## Obp1a, Odorant-binding protein 1a, Mus musculus

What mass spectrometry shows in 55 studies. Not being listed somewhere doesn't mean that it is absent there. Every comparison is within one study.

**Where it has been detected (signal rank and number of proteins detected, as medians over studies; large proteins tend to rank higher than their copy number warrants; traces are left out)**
- tear fluid | #1 of 1300 (2 studies)
- saliva | #11 of 2700 (1 study)
- oral lavage | #3 of 200 (1 study)
- lacrimal gland | #12 of 1500 (1 study)
- urine | #54 of 500 (6 studies, 25 to 310)
- brain interstitial fluid | #73 of 510 (1 study)
- feces (Mus musculus with microbial community) | #57 of 170 (1 study)
- feces | #72 of 140 (1 study)
- blood serum | #230 of 430 (2 studies, 120 to 340)
- retina | #660 of 2300 (5 studies, 260 to 1100)
- bronchoalveolar lavage fluid | #470 of 1100 (3 studies, 60 to 500)
- cornea | #530 of 1100 (1 study)
- feces (microbial community with Mus musculus) | #440 of 720 (2 studies, 430 to 460)
- paw skin | #1700 of 6900 (2 studies, 1600 to 1800)
- cerebrospinal fluid | #930 of 1900 (4 studies, 400 to 1300)
- kidney tubules | #2000 of 6100 (2 studies, 2000 to 2100)
- lens fiber cells | #1400 of 2400 (1 study)
- neural retina | #2200 of 5300 (1 study)
- pancreas | #2800 of 7900 (1 study)
- forepaw | #2000 of 3500 (1 study)
- lung | #2600 of 5000 (3 studies, 2100 to 5700)
- kidney | #3300 of 6600 (9 studies, middle half 3300 to 4500)
- subcutaneous adipose tissue | #3800 of 8700 (1 study)

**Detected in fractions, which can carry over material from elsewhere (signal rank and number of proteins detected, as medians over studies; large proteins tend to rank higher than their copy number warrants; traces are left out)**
- blood serum, VLDL | #190 of 960 (1 study)
- kidney, nuclear extract | #1800 of 7200 (1 study)

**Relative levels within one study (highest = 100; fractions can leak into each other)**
- paw skin 100

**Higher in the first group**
- cold (5 °C) vs thermoneutral (30 °C), 3 weeks — subcutaneous white adipose tissue of male C57BL/6J mice — 3× (n=5)
- 2 weeks of hormone pellet vs before treatment — urine of mice — 3× (n=8)

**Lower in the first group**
- 4 weeks vs 1 week of age — kidney of C57BL/6J mice — 5× (n=10)

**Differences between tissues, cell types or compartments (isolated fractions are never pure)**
- kidney vs liver, ZT4 — Mus musculus nuclear extract — 27× higher (n=3)